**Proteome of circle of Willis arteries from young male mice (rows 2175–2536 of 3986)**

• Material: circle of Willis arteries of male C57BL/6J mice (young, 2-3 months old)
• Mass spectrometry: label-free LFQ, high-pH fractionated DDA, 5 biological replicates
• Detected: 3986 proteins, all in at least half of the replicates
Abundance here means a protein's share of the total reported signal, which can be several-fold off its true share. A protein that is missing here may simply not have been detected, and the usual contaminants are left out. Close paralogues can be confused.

Gene,Protein id,Description,Amount (ppm),Detected in
Adss2,P46664,Adenylosuccinate synthetase isozyme 2,44,5/5
Arhgef2,Q60875,Rho guanine nucleotide exchange factor 2,44,5/5
Plcd1,Q8R3B1,"1-phosphatidylinositol 4,5-bisphosphate phosphodiesterase delta-1",44,5/5
Col6a1,Q04857,Collagen alpha-1(VI) chain,44,5/5
Fdxr,Q61578,"NADPH:adrenodoxin oxidoreductase, mitochondrial",44,5/5
Gga1,A0A2R8VI72,"Golgi associated, gamma adaptin ear containing, ARF binding protein 1",44,5/5
Erc1,Q99MI1,ELKS/Rab6-interacting/CAST family member 1,44,5/5
Srcin1,Q9QWI6,SRC kinase signaling inhibitor 1,44,5/5
Icam2,P35330,Intercellular adhesion molecule 2,44,5/5
Mpp1,P70290,55 kDa erythrocyte membrane protein,44,5/5
Adcy9,P51830,Adenylate cyclase type 9,44,5/5
Gucy1a1,Q9ERL9,Guanylate cyclase soluble subunit alpha-1,44,5/5
Syne1,Q6ZWR6,Nesprin-1,44,5/5
Afap1,Q80YS6,Actin filament-associated protein 1,44,4/5
Atcay,Q8BHE3,Caytaxin,44,5/5
Fgf1,P61148,Fibroblast growth factor 1,43,5/5
Acbd3,Q8BMP6,Golgi resident protein GCP60,43,5/5
Top2b,Q64511,DNA topoisomerase 2-beta,43,5/5
Fhl3,Q9R059,Four and a half LIM domains protein 3,43,5/5
Bcs1l,Q9CZP5,Mitochondrial chaperone BCS1,43,5/5
Nme3,Q9WV85,Nucleoside diphosphate kinase 3,43,5/5
Anp32e,P97822,Acidic leucine-rich nuclear phosphoprotein 32 family member E,43,5/5
Pmpcb,Q9CXT8,Mitochondrial-processing peptidase subunit beta,43,5/5
Sult1a1,P52840,Sulfotransferase 1A1,43,5/5
Cgnl1,Q6AW69,Cingulin-like protein 1,43,5/5
Pgam5,Q8BX10,"Serine/threonine-protein phosphatase PGAM5, mitochondrial",43,5/5
Daam1,Q8BPM0,Disheveled-associated activator of morphogenesis 1,43,5/5
Srp19,G5E8T3,Signal recognition particle 19 kDa protein,43,5/5
Tpp2,Q64514,Tripeptidyl-peptidase 2,43,5/5
Kpna6,O35345,Importin subunit alpha-7,43,5/5
Araf,P04627,Serine/threonine-protein kinase A-Raf,43,5/5
Pawr,Q925B0,PRKC apoptosis WT1 regulator protein,43,5/5
Cops7a,Q9CZ04,COP9 signalosome complex subunit 7a,43,5/5
Ago2,Q8CJG0,Protein argonaute-2,43,5/5
Pdk1,Q8BFP9,"[Pyruvate dehydrogenase (acetyl-transferring)] kinase isozyme 1, mitochondrial",43,5/5
Cul5,Q9D5V5,Cullin-5,43,5/5
Luzp1,Q8R4U7,Leucine zipper protein 1,43,5/5
Dnajc11,Q5U458,DnaJ homolog subfamily C member 11,43,5/5
Eif5b,Q05D44,Eukaryotic translation initiation factor 5B,43,5/5
Dnajc8,Q6NZB0,DnaJ homolog subfamily C member 8,43,5/5
Ctsh,P49935,Pro-cathepsin H,42,5/5
Gpc6,Q9R087,Glypican-6,42,5/5
Synj2bp,Q9D6K5,Synaptojanin-2-binding protein,42,5/5
Vwa8,Q8CC88,von Willebrand factor A domain-containing protein 8,42,5/5
C4b,P01029,Complement C4-B,42,5/5
Bcl2l13,P59017,Bcl-2-like protein 13,42,5/5
Eif4g2,F7CBP1,Eukaryotic translation initiation factor 4 gamma 2,42,5/5
Igfbp7,Q61581,Insulin-like growth factor-binding protein 7,42,5/5
Sparc,P07214,SPARC,42,5/5
Iscu,Q9D7P6,Iron-sulfur cluster assembly enzyme ISCU,42,5/5
Pla2g4a,P47713,Cytosolic phospholipase A2,42,5/5
Epn1,Q80VP1,Epsin-1,42,5/5
Gak,Q99KY4,Cyclin-G-associated kinase,42,5/5
Ranbp3,Q9CT10,Ran-binding protein 3,42,5/5
Mrps22,Q9CXW2,Small ribosomal subunit protein mS22,42,4/5
Tm9sf3,Q9ET30,Transmembrane 9 superfamily member 3,42,5/5
Rph3a,P47708,Rabphilin-3A,42,5/5
Rab23,P35288,Ras-related protein Rab-23,42,5/5
Maip1,Q8BHE8,"m-AAA protease-interacting protein 1, mitochondrial",42,5/5
Drg2,Q9QXB9,Developmentally-regulated GTP-binding protein 2,42,4/5
Ephx2,P34914,Bifunctional epoxide hydrolase 2,42,5/5
Lgi1,Q9JIA1,Leucine-rich glioma-inactivated protein 1,42,5/5
Slc30a3,P97441,Probable proton-coupled zinc antiporter SLC30A3,42,3/5
Ociad2,Q9D8W7,OCIA domain-containing protein 2,42,5/5
Chordc1,Q9D1P4,Cysteine and histidine-rich domain-containing protein 1,41,5/5
Ank1,Q02357,Ankyrin-1,41,5/5
Jagn1,Q5XKN4,Protein jagunal homolog 1,41,5/5
Abcf2,Q99LE6,ATP-binding cassette sub-family F member 2,41,5/5
Ttr,P07309,Transthyretin,41,5/5
Agpat3,Q9D517,1-acyl-sn-glycerol-3-phosphate acyltransferase gamma,41,5/5
Fbln2,P37889,Fibulin-2,41,5/5
Chmp1a,Q921W0,Charged multivesicular body protein 1a,41,5/5
Atp13a1,Q9EPE9,Endoplasmic reticulum transmembrane helix translocase,41,5/5
Map1s,Q8C052,Microtubule-associated protein 1S,41,5/5
Niban1,Q3UW53,Protein Niban 1,41,5/5
Ggt5,Q9Z2A9,Glutathione hydrolase 5 proenzyme,41,5/5
Eif3i,Q9QZD9,Eukaryotic translation initiation factor 3 subunit I,41,5/5
Map2k2,Q63932,Dual specificity mitogen-activated protein kinase kinase 2,41,5/5
Cops6,O88545,COP9 signalosome complex subunit 6,41,5/5
Cacybp,Q9CXW3,Calcyclin-binding protein,41,5/5
Micu1,Q8VCX5,"Calcium uptake protein 1, mitochondrial",41,4/5
Tmed7,E9Q7G1,Transmembrane emp24 domain-containing protein 7,41,5/5
Th,P24529,Tyrosine 3-monooxygenase,41,5/5
Dennd4c,A6H8H2,DENN domain-containing protein 4C,41,4/5
Ntrk2,P15209,BDNF/NT-3 growth factors receptor,41,5/5
Gmps,Q3THK7,GMP synthase [glutamine-hydrolyzing],41,5/5
Tes,P47226,Testin,41,5/5
Cmas,Q99KK2,N-acylneuraminate cytidylyltransferase,41,5/5
Prps1l1,Q8C5R8,ribose-phosphate diphosphokinase,41,5/5
Ptgr2,Q8VDQ1,Prostaglandin reductase 2,41,5/5
Emc8,O70378,ER membrane protein complex subunit 8,40,4/5
Atg3,Q9CPX6,Ubiquitin-like-conjugating enzyme ATG3,40,5/5
Isg15,Q64339,Ubiquitin-like protein ISG15,40,5/5
Dync1i1,O88485,Cytoplasmic dynein 1 intermediate chain 1,40,5/5
Polr2c,A0A1D5RML8,DNA-directed RNA polymerase II subunit RPB3,40,5/5
Fabp7,P51880,"Fatty acid-binding protein, brain",40,5/5
Nploc4,P60670,Nuclear protein localization protein 4 homolog,40,5/5
Polr2a,P08775,DNA-directed RNA polymerase II subunit RPB1,40,5/5
Marveld1,Q7TQJ1,MARVEL domain-containing protein 1,40,4/5
Ctsc,P97821,Dipeptidyl peptidase 1,40,4/5
Ppme1,Q8BVQ5,Protein phosphatase methylesterase 1,40,5/5
Ank3,S4R2K9,"Ankyrin 3, epithelial",40,5/5
Fam177a1,Q8BR63,Protein FAM177A1,40,5/5
Tiprl,Q8BH58,TIP41-like protein,40,5/5
Lemd2,Q6DVA0,LEM domain-containing protein 2,40,5/5
Cldn5,O54942,Claudin-5,40,3/5
Inf2,Q0GNC1,Inverted formin-2,40,5/5
Ngp,O08692,Neutrophilic granule protein,40,5/5
Mblac2,Q8BL86,Acyl-coenzyme A thioesterase MBLAC2,40,4/5
Hist1h2ap/Hist1h2ao/Hist1h2an/…,C0HKE9,Histone H2A type 1-P,40,5/5
Rangap1,P46061,Ran GTPase-activating protein 1,40,5/5
Bsn,O88737,Protein bassoon,40,5/5
Sort1,Q6PHU5,Sortilin,40,5/5
Oplah,Q8K010,5-oxoprolinase,40,5/5
Rbm25,B2RY56,RNA-binding protein 25,40,5/5
Fuom,Q8R2K1,Fucose mutarotase,40,5/5
Mars1,Q68FL6,"Methionine--tRNA ligase, cytoplasmic",40,5/5
Map7d1,A8Y5P4,MAP7 domain containing 1,40,5/5
Nop58,Q6DFW4,Nucleolar protein 58,40,5/5
Esam,Q925F2,Endothelial cell-selective adhesion molecule,40,5/5
Mprip,Q5SWZ5,Myosin phosphatase Rho-interacting protein,40,5/5
Scn2b,Q56A07,Sodium channel regulatory subunit beta-2,40,5/5
Prxl2b,Q9DB60,Prostamide/prostaglandin F synthase,40,5/5
Zc2hc1a,Q8BJH1,Zinc finger C2HC domain-containing protein 1A,39,5/5
Itprid2,Q922B9,Protein ITPRID2,39,5/5
Vcan,E9QMK2,Versican core protein,39,5/5
Psmd9,Q9CR00,26S proteasome non-ATPase regulatory subunit 9,39,5/5
Prkcb,P68404,Protein kinase C beta type,39,5/5
Arhgap17,Q3UIA2,Rho GTPase-activating protein 17,39,5/5
Tmem201,A2A8U2,Transmembrane protein 201,39,5/5
Dus2,Q9D7B1,tRNA-dihydrouridine(20) synthase [NAD(P)+]-like,39,4/5
Fxr2,Q9WVR4,RNA-binding protein FXR2,39,5/5
Rab27b,Q99P58,Ras-related protein Rab-27B,39,5/5
C2cd2l,Q80X80,Phospholipid transfer protein C2CD2L,39,5/5
Pdcd10,Q8VE70,Programmed cell death protein 10,39,4/5
Abce1,P61222,ATP-binding cassette sub-family E member 1,39,5/5
Enpep,P16406,Glutamyl aminopeptidase,39,5/5
Coro2b,Q8BH44,Coronin-2B,39,5/5
Tsnax,Q9QZE7,Translin-associated protein X,39,5/5
Nhlrc2,Q8BZW8,NHL repeat-containing protein 2,39,5/5
Mt1,P02802,Metallothionein-1,39,3/5
Pycr2,Q922Q4,Pyrroline-5-carboxylate reductase 2,39,5/5
Gprin1,Q3UNH4,G protein-regulated inducer of neurite outgrowth 1,39,4/5
Abcc4,E9Q236,ATP-binding cassette sub-family C member 4,39,5/5
Cobll1,B1AZ14,Cobl-like 1,39,5/5
Itpr3,P70227,"Inositol 1,4,5-trisphosphate-gated calcium channel ITPR3",39,5/5
Mrpl23,O35972,Large ribosomal subunit protein uL23m,39,5/5
Inpp1,P49442,Inositol polyphosphate 1-phosphatase,39,5/5
Srp54,P14576,Signal recognition particle subunit SRP54,39,5/5
Arih1,Q9Z1K5,E3 ubiquitin-protein ligase ARIH1,39,5/5
Ppp1r2,Q9DCL8,Protein phosphatase inhibitor 2,39,5/5
Creld1,Q91XD7,Protein disulfide isomerase Creld1,39,5/5
Pgm3,Q9CYR6,Phosphoacetylglucosamine mutase,39,5/5
Puf60,Q3UEB3,Poly(U)-binding-splicing factor PUF60,38,5/5
Upf1,Q9EPU0,Regulator of nonsense transcripts 1,38,5/5
Caprin1,Q60865,Caprin-1,38,5/5
Dnaja3,Q99M87,"DnaJ homolog subfamily A member 3, mitochondrial",38,5/5
Pf4,Q9Z126,Platelet factor 4,38,4/5
Mob4,Q6PEB6,MOB-like protein phocein,38,3/5
Mtor,Q9JLN9,Serine/threonine-protein kinase mTOR,38,5/5
Lpcat3,Q91V01,Lysophospholipid acyltransferase 5,38,5/5
Hcfc1,Q61191,Host cell factor 1,38,5/5
Ncs1,Q8BNY6,Neuronal calcium sensor 1,38,5/5
Trpm3,J9SQF3,Transient receptor potential cation channel subfamily M member 3,38,5/5
Ufl1,Q8CCJ3,E3 UFM1-protein ligase 1,38,5/5
Vwa1,Q8R2Z5,von Willebrand factor A domain-containing protein 1,38,5/5
Bag3,Q9JLV1,BAG family molecular chaperone regulator 3,38,5/5
Igf2r,Q07113,Cation-independent mannose-6-phosphate receptor,38,5/5
Rcc1,Q8VE37,Regulator of chromosome condensation,38,5/5
Gnl1,P36916,Guanine nucleotide-binding protein-like 1,38,5/5
Ddi2,A2ADY9,Protein DDI1 homolog 2,38,5/5
Padi2,Q08642,Protein-arginine deiminase type-2,38,5/5
FAM120A,Q6A0A9,Constitutive coactivator of PPAR-gamma-like protein 1,38,5/5
Myh14,Q6URW6,Myosin-14,38,5/5
Pdpr,Q7TSQ8,"Pyruvate dehydrogenase phosphatase regulatory subunit, mitochondrial",38,5/5
Scn7a,B1AYL1,Sodium channel protein type 7 subunit alpha,38,5/5
Mcts1/Mcts2,Q9DB27,Malignant T-cell-amplified sequence 1,38,5/5
Arvcf,P98203,Splicing regulator ARVCF,38,5/5
S100b,P50114,Protein S100-B,38,4/5
Aprt,P08030,Adenine phosphoribosyltransferase,38,5/5
Cbx5,Q61686,Chromobox protein homolog 5,38,5/5
Hap1,O35668,Huntingtin-associated protein 1,37,5/5
Aldh3b1,Q80VQ0,Aldehyde dehydrogenase family 3 member B1,37,5/5
Tprg1l,Q9DBS2,Tumor protein p63-regulated gene 1-like protein,37,5/5
Pepd,Q11136,Xaa-Pro dipeptidase,37,5/5
Aimp2,Q8R010,Aminoacyl tRNA synthase complex-interacting multifunctional protein 2,37,5/5
Adhfe1,Q8R0N6,"Hydroxyacid-oxoacid transhydrogenase, mitochondrial",37,5/5
Armc1,Q9D7A8,Armadillo repeat-containing protein 1,37,4/5
Mavs,Q8VCF0,Mitochondrial antiviral-signaling protein,37,5/5
Mbnl1,Q9JKP5,Muscleblind-like protein 1,37,5/5
Glipr2,Q9CYL5,Golgi-associated plant pathogenesis-related protein 1,37,5/5
Bag2,Q91YN9,BAG family molecular chaperone regulator 2,37,5/5
Gclm,O09172,Glutamate--cysteine ligase regulatory subunit,37,5/5
Hmgcs1,Q8JZK9,"Hydroxymethylglutaryl-CoA synthase, cytoplasmic",37,5/5
Vamp8,O70404,Vesicle-associated membrane protein 8,37,4/5
Fbxl20,Q9CZV8,F-box/LRR-repeat protein 20,37,5/5
Coro7,Q9D2V7,Coronin-7,37,5/5
Lama1,P19137,Laminin subunit alpha-1,37,5/5
Acyp2,P56375,Acylphosphatase-2,37,4/5
Pdcd5,P56812,Programmed cell death protein 5,37,5/5
Cdc42bpb,Q7TT50,Serine/threonine-protein kinase MRCK beta,37,5/5
Dcakd,Q8BHC4,Dephospho-CoA kinase domain-containing protein,37,4/5
Lcmt1,A0A0U1RNF2,Leucine carboxyl methyltransferase 1,37,5/5
Cyfip2,Q5SQX6,Cytoplasmic FMR1-interacting protein 2,37,5/5
Htra2,Q9JIY5,"Serine protease HTRA2, mitochondrial",37,4/5
Slc25a25,A2ASZ8,Mitochondrial adenyl nucleotide antiporter SLC25A25,37,5/5
Sbds,P70122,Ribosome maturation protein SBDS,37,5/5
Rps6ka3,P18654,Ribosomal protein S6 kinase alpha-3,37,5/5
Mogs,Q80UM7,Mannosyl-oligosaccharide glucosidase,37,5/5
Cacna2d2,Q6PHS9,Voltage-dependent calcium channel subunit alpha-2/delta-2,37,5/5
Fahd1,Q8R0F8,"Oxaloacetate tautomerase FAHD1, mitochondrial",37,5/5
Dnaja4,Q9JMC3,DnaJ homolog subfamily A member 4,37,5/5
Ptprs,B0V2N1,Receptor-type tyrosine-protein phosphatase S,37,5/5
Acaca,Q5SWU9,Acetyl-CoA carboxylase 1,37,5/5
Ranbp2,Q9ERU9,E3 SUMO-protein ligase RanBP2,37,5/5
Ctsa,P16675,Lysosomal protective protein,37,5/5
Trnt1,Q8K1J6,"CCA tRNA nucleotidyltransferase 1, mitochondrial",37,5/5
Smarca5,Q91ZW3,SWI/SNF-related matrix-associated actin-dependent regulator of chromatin subfamily A member 5,37,5/5
Exoc1,Q8R3S6,Exocyst complex component 1,37,5/5
Slc9a1,Q61165,Sodium/hydrogen exchanger 1,37,5/5
Rps29,P62274,Small ribosomal subunit protein uS14,36,4/5
Trpv2,Q9WTR1,Transient receptor potential cation channel subfamily V member 2,36,5/5
Pym1,Q8CHP5,Partner of Y14 and mago,36,5/5
Ermp1,Q3UVK0,Endoplasmic reticulum metallopeptidase 1,36,5/5
Ift81,O35594,Intraflagellar transport protein 81 homolog,36,3/5
Ablim2,Q8BL65,Actin-binding LIM protein 2,36,5/5
Msra,Q9D6Y7,Mitochondrial peptide methionine sulfoxide reductase,36,5/5
Mff,Q6PCP5,Mitochondrial fission factor,36,5/5
Mrps23,Q8VE22,Small ribosomal subunit protein mS23,36,5/5
Bckdha,P50136,"2-oxoisovalerate dehydrogenase subunit alpha, mitochondrial",36,5/5
Sap18,O55128,Histone deacetylase complex subunit SAP18,36,5/5
Trim3,Q9R1R2,Tripartite motif-containing protein 3,36,5/5
Phf5a,P83870,PHD finger-like domain-containing protein 5A,36,4/5
Cntnap1,O54991,Contactin-associated protein 1,36,4/5
Rragc/Rragd,Q99K70,Ras-related GTP-binding protein C,36,5/5
Abi2,P62484,Abl interactor 2,36,5/5
Stab1,Q8R4Y4,Stabilin-1,36,5/5
Srp68,Q8BMA6,Signal recognition particle subunit SRP68,36,5/5
Fmnl2,A2APV2,Formin-like protein 2,36,5/5
Emb,P21995,Embigin,36,5/5
Dock6,Q8VDR9,Dedicator of cytokinesis protein 6,36,5/5
G3bp1,P97855,Ras GTPase-activating protein-binding protein 1,36,5/5
Mras,O08989,Ras-related protein M-Ras,36,5/5
Ppp5c,Q60676,Serine/threonine-protein phosphatase 5,36,5/5
Akap5,D3YVF0,A-kinase anchor protein 5,36,3/5
Plaa,P27612,Phospholipase A-2-activating protein,36,5/5
Msrb3,Q8BU85,"Methionine-R-sulfoxide reductase B3, mitochondrial",36,5/5
QNG1,G3X8U3,Queuosine 5'-phosphate N-glycosylase/hydrolase,36,5/5
Znf326,O88291,DBIRD complex subunit ZNF326,36,5/5
Cdkn2aip,Q8BI72,CDKN2A-interacting protein,36,5/5
Creb1,Q01147,Cyclic AMP-responsive element-binding protein 1,36,5/5
Pnn,O35691,Pinin,36,5/5
Gdap1l1,Q8VE33,Ganglioside-induced differentiation-associated protein 1-like 1,35,4/5
Lims2,Q91XD2,LIM and senescent cell antigen-like-containing domain protein 2,35,5/5
Lsm4,Q9QXA5,U6 snRNA-associated Sm-like protein LSm4,35,5/5
Dpm3,Q9D1Q4,Dolichol-phosphate mannosyltransferase subunit 3,35,3/5
Pdk2,Q9JK42,"[Pyruvate dehydrogenase (acetyl-transferring)] kinase isozyme 2, mitochondrial",35,5/5
Cbr3,Q8K354,Carbonyl reductase [NADPH] 3,35,5/5
Ttll12,Q3UDE2,Tubulin--tyrosine ligase-like protein 12,35,5/5
Usp39,Q3TIX9,Ubiquitin carboxyl-terminal hydrolase 39,35,5/5
Ano6,Q6P9J9,Anoctamin-6,35,5/5
Oxt,P35454,Oxytocin-neurophysin 1,35,5/5
Ostf1,Q62422,Osteoclast-stimulating factor 1,35,5/5
Prkaca,P05132,cAMP-dependent protein kinase catalytic subunit alpha,35,5/5
Ralb,Q9JIW9,Ras-related protein Ral-B,35,5/5
Sumo1,P63166,Small ubiquitin-related modifier 1,35,5/5
Micos13,Q8R404,MICOS complex subunit MIC13,35,3/5
Cox20,Q9D7J4,"Cytochrome c oxidase assembly protein COX20, mitochondrial",35,5/5
Pfdn2,O70591,Prefoldin subunit 2,35,5/5
Mov10,P23249,Putative helicase MOV-10,35,5/5
Pfdn6,Q03958,Prefoldin subunit 6,35,5/5
Q8C3W1,Q8C3W1,Uncharacterized protein C1orf198 homolog,35,5/5
Atp6ap2,Q9CYN9,Renin receptor,35,5/5
Plxna1,P70206,Plexin-A1,35,4/5
Ermn,Q5EBJ4,Ermin,35,5/5
Acss3,Q14DH7,"Acyl-CoA synthetase short-chain family member 3, mitochondrial",35,5/5
Srpra,Q9DBG7,Signal recognition particle receptor subunit alpha,35,5/5
Sart3,Q9JLI8,"Spliceosome associated factor 3, U4/U6 recycling protein",35,5/5
Pml,Q60953,Protein PML,35,5/5
Prpsap2,Q8R574,Phosphoribosyl pyrophosphate synthase-associated protein 2,35,5/5
Cmtm4,Q8CJ61,CKLF-like MARVEL transmembrane domain-containing protein 4,35,3/5
Dmtn,Q9WV69,Dematin,35,4/5
Cdc5l,Q6A068,Cell division cycle 5-like protein,35,5/5
Smarca2,Q6DIC0,SWI/SNF-related matrix-associated actin-dependent regulator of chromatin subfamily A member 2,35,5/5
Aamdc,Q8R0P4,Mth938 domain-containing protein,35,5/5
Actl6a,Q9Z2N8,Actin-like protein 6A,35,5/5
Icam1,P13597,Intercellular adhesion molecule 1,35,5/5
Nop56,Q9D6Z1,Nucleolar protein 56,35,5/5
Smad3,Q8BUN5,Mothers against decapentaplegic homolog 3,35,5/5
Ythdf3,Q8BYK6,YTH domain-containing family protein 3,35,5/5
Ddx46,Q569Z5,Probable ATP-dependent RNA helicase DDX46,35,5/5
Hnrnpll,Q921F4,Heterogeneous nuclear ribonucleoprotein L-like,35,5/5
Nmt1,O70310,Glycylpeptide N-tetradecanoyltransferase 1,35,5/5
Svil,Q8K4L3,Supervillin,35,5/5
Cd2ap,Q9JLQ0,CD2-associated protein,35,5/5
Map2k4,P47809,Dual specificity mitogen-activated protein kinase kinase 4,35,5/5
Ptgfrn,Q9WV91,Prostaglandin F2 receptor negative regulator,35,5/5
Enpp6,Q8BGN3,Glycerophosphocholine cholinephosphodiesterase ENPP6,35,5/5
Echdc3,Q9D7J9,"Enoyl-CoA hydratase domain-containing protein 3, mitochondrial",35,5/5
Khdrbs3,Q9R226,"KH domain-containing, RNA-binding, signal transduction-associated protein 3",35,3/5
Gss,P51855,Glutathione synthetase,34,5/5
Hook3,Q8BUK6,Protein Hook homolog 3,34,5/5
Eif3m,Q99JX4,Eukaryotic translation initiation factor 3 subunit M,34,5/5
Plcb4,Q91UZ1,Phosphoinositide phospholipase C,34,5/5
Nedd8,P29595,Ubiquitin-like protein NEDD8,34,5/5
Mpv17,P19258,Mitochondrial inner membrane protein Mpv17,34,5/5
Rap1gap,A2ALS5,Rap1 GTPase-activating protein 1,34,5/5
Aip,O08915,AH receptor-interacting protein,34,5/5
Abcb10,Q9JI39,"ATP-binding cassette sub-family B member 10, mitochondrial",34,5/5
Ddx19a,Q61655,ATP-dependent RNA helicase DDX19A,34,5/5
Slc6a20a/Slc6a20b,Q8VDB9,Sodium- and chloride-dependent transporter XTRP3A,34,4/5
Efnb2,P52800,Ephrin-B2,34,4/5
Shroom2,A2ALU4,Protein Shroom2,34,4/5
Ptpn23,Q6PB44,Tyrosine-protein phosphatase non-receptor type 23,34,5/5
Efr3a,Q8BG67,Protein EFR3 homolog A,34,4/5
Tbcb,Q9D1E6,Tubulin-folding cofactor B,34,5/5
Smap1,Q91VZ6,Stromal membrane-associated protein 1,34,5/5
Gmppb,Q8BTZ7,Mannose-1-phosphate guanylyltransferase catalytic subunit beta,34,5/5
Ogt,Q8CGY8,UDP-N-acetylglucosamine--peptide N-acetylglucosaminyltransferase 110 kDa subunit,34,5/5
Snx18,Q91ZR2,Sorting nexin-18,34,5/5
Baiap2,Q8BKX1,BAR/IMD domain-containing adapter protein 2,34,5/5
Ppif,Q99KR7,"Peptidyl-prolyl cis-trans isomerase F, mitochondrial",34,4/5
Cplx1,P63040,Complexin-1,34,5/5
Csde1,Q91W50,Cold shock domain-containing protein E1,34,5/5
Dpp10,Q6NXK7,Inactive dipeptidyl peptidase 10,34,5/5
Eif1ax,Q8BMJ3,"Eukaryotic translation initiation factor 1A, X-chromosomal",34,5/5
Emilin1,Q99K41,EMILIN-1,34,5/5
Trip6,Q9Z1Y4,Thyroid receptor-interacting protein 6,34,4/5
Stxbp5,Q8K400,Syntaxin-binding protein 5,34,5/5
Vps50,Q8CI71,Syndetin,34,5/5
Acox1,Q9R0H0,Peroxisomal acyl-coenzyme A oxidase 1,34,5/5
Lyrm4,Q8K215,LYR motif-containing protein 4,34,4/5
Lrrc47,Q505F5,Leucine-rich repeat-containing protein 47,34,5/5
Itgb4,A2A863,Integrin beta-4,34,5/5
Sparcl1,P70663,SPARC-like protein 1,34,5/5
F3,P20352,Tissue factor,34,5/5
Ncstn,P57716,Nicastrin,34,5/5
Pon2,Q62086,Serum paraoxonase/arylesterase 2,34,5/5
Rogdi,Q3TDK6,Protein rogdi homolog,34,5/5
Igf2,P09535,Insulin-like growth factor 2,34,5/5
Itpr2,Q9Z329,"Inositol 1,4,5-trisphosphate-gated calcium channel ITPR2",34,5/5
Derl1,Q99J56,Derlin-1,34,4/5
Aldh1b1,Q9CZS1,"Aldehyde dehydrogenase X, mitochondrial",33,4/5
Pcp4,P63054,Calmodulin regulator protein PCP4,33,5/5
Klc2,O88448,Kinesin light chain 2,33,5/5
Ncan,P55066,Neurocan core protein,33,5/5
Sntb1,Q99L88,Beta-1-syntrophin,33,5/5
Rab12,P35283,Ras-related protein Rab-12,33,5/5
Septin10,Q8C650,Septin-10,33,5/5
Nisch,Q80TM9,Nischarin,33,5/5
Ubr4,A2AN08,E3 ubiquitin-protein ligase UBR4,33,5/5
Hdgfl2,Q3UMU9,Hepatoma-derived growth factor-related protein 2,33,5/5
Mark3,A0A1Y7VNZ6,MAP/microtubule affinity-regulating kinase 3,33,5/5
Cracdl,E9Q3M9,Capping protein inhibiting regulator of actin like,33,3/5
Ubqln2,Q9QZM0,Ubiquilin-2,33,4/5
Nit2,Q9JHW2,Omega-amidase NIT2,33,5/5
Snx27,Q3UHD6,Sorting nexin-27,33,5/5
Cryzl1,Q921W4,Quinone oxidoreductase-like protein 1,33,5/5
Rwdd1,Q9CQK7,RWD domain-containing protein 1,33,5/5
Rims2,Q9EQZ7,Regulating synaptic membrane exocytosis protein 2,33,4/5
Sco1,Q5SUC9,"Protein SCO1 homolog, mitochondrial",33,5/5
Cul4b,A2A432,Cullin-4B,33,5/5